# PE P-16:0_22:5

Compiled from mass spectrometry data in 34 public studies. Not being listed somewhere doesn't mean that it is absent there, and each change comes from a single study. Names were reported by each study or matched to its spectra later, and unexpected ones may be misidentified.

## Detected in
• blood plasma (Homo sapiens)	3 studies
• blood plasma (Mus musculus)	3 studies
• heart (Mus musculus)	2 studies
• ear skin (Mus musculus)	2 studies
• liver (Mus musculus)	2 studies
• right ventricle (Ovis aries)	2 studies
• blood plasma (Canis lupus familiaris)	1 study
• skeletal muscle (Danio rerio)	1 study
• HEK293 cells (Homo sapiens)	1 study
• dedifferentiated liposarcoma cells (Homo sapiens)	1 study
• MDA-MB-231 cells (Homo sapiens)	1 study
• A375 cells (Homo sapiens)	1 study
• aortic valve (Homo sapiens)	1 study
• U2OS cells (Homo sapiens)	1 study
• MCF-7 cells (Homo sapiens)	1 study
• T-47D cells (Homo sapiens)	1 study
• A549 cells (Homo sapiens)	1 study
• MIA PaCa-2 cells (Homo sapiens)	1 study
• HT-1080 cells (Homo sapiens)	1 study
• C2C12 cells (Mus musculus)	1 study
• adrenal gland (Mus musculus)	1 study
• brown adipose tissue (Mus musculus)	1 study
• eye (Mus musculus)	1 study
• kidney (Mus musculus)	1 study
• skeletal muscle (Mus musculus)	1 study
• small intestine (Mus musculus)	1 study
• testis (Mus musculus)	1 study
• white adipose tissue (Mus musculus)	1 study
• bone marrow-derived macrophages (Mus musculus)	1 study
• embryonic fibroblasts (Mus musculus)	1 study
• lung (Mus musculus)	1 study
• heart ventricle (Mus musculus)	1 study
• CD8+ T cells (Mus musculus)	1 study
• mPDAC1 cells (Mus musculus)	1 study
• pancreatic cancer cells (Mus musculus)	1 study
• spleen (Myotis lucifugus)	1 study
• spleen (Myotis lucifugus with Pseudogymnoascus destructans)	1 study
• white adipose tissue (Myotis lucifugus)	1 study

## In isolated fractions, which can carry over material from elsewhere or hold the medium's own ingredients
• skeletal muscle, mitochondria (Homo sapiens)	1 study
• heart, mitochondria (Mus musculus)	1 study
• kidney cortex, mitochondria (Rattus norvegicus)	1 study

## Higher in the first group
• adipose tissue of wild-caught male Mozambique tilapia from Loskop Dam; pansteatitis vs healthy, in males: 2.5x (n=9)
• bone marrow-derived macrophages differentiated in culture from C57BL/6J mice; TLR9 ligand (24 h) vs untreated: 1.6x (n=4)
• bone marrow-derived macrophages from C57BL/6J mice; TLR4 ligand (48 h) vs untreated: 1.5x (n=4)
• bone marrow-derived macrophages from C57BL/6J mice; TLR7 ligand (48 h) vs untreated: 1.5x (n=4)
• ventricles of 26-week-old female mice; dilated cardiomyopathy vs non-transgenic, both on standard chow: 1.6x (n=8)
• human MCF-7 breast cancer cells; giredestrant (7 days) vs DMSO: 3.3x (n=4)
• human MCF-7 breast cancer cells; giredestrant (14 days) vs DMSO: 2.2x (n=4)
• human MCF-7 breast cancer cells; giredestrant (1 nM, 7 days) vs DMSO: 3.9x (n=4)
• human MCF-7 breast cancer cells; palbociclib (200 nM, 7 days) vs DMSO: 2x (n=4)
• human MCF-7 breast cancer cells; giredestrant plus palbociclib (7 days) vs DMSO: 7.4x (n=4)
• skeletal muscle of 8-10 week old male C57BL/6J mice; Fads2 knockout vs wild type: 1.8x (n=3)
• human T-47D breast cancer cells; giredestrant plus palbociclib (7 days) vs DMSO: 1.9x (n=4)

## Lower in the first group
• bicuspid aortic valve tissue from male patients with fibro-calcific aortic valve disease; calcific vs mildly diseased section: 1.9x (n=4)
• blood plasma of adult male FVB/NJ mice; streptozotocin-induced diabetes (16 weeks) vs non-diabetic vehicle: 1.6x (n=6)
• testis of 8-10 week old male C57BL/6J mice; Fads2 knockout vs wild type: 69x (n=3)